Os05g0399100 Os05g0399100 protein in Oryza sativa

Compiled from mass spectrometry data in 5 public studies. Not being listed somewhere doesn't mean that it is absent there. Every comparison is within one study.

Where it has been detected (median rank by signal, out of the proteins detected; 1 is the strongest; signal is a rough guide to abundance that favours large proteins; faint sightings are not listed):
seedling	rank 210 of 4200 (1 study)
shoot	rank 280 of 4300 (1 study)
shoot (Oryza sativa with Rhizoctonia solani)	rank 310 of 4300 (1 study)
leaf	rank 550 of 1300 (3 studies, 340 to 790)

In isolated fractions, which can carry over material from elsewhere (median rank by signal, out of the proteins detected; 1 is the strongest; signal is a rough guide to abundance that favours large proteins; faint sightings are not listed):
shoot, extracellular vesicles	rank 620 of 3900 (1 study)
shoot, extracellular vesicles (Oryza sativa with Rhizoctonia solani)	rank 640 of 3300 (1 study)